## Homo sapiens B3KMR5, cDNA FLJ12434 fis, clone NT2RM1000037, highly similar to Homo sapiens KIAA0690 protein

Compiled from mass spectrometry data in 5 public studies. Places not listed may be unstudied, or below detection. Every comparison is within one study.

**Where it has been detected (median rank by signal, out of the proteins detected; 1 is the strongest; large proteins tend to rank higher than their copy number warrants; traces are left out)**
  T2 cells  #400 of 4700 (1 study)
  craniopharyngioma  #2400 of 5300 (1 study)
  gingival fibroblasts (Homo sapiens with Human alphaherpesvirus 1)  #2800 of 5200 (1 study)
  coronary artery smooth muscle cells  #2800 of 4000 (1 study)

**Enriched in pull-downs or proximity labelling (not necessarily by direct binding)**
  anti-FLAG (FLAG-TCF7L1) pull-down vs IgG control, in chromatin immunoprecipitates from doxycycline-induced human H9-TCF7L1 embryonic stem cells: 52-fold (n=3)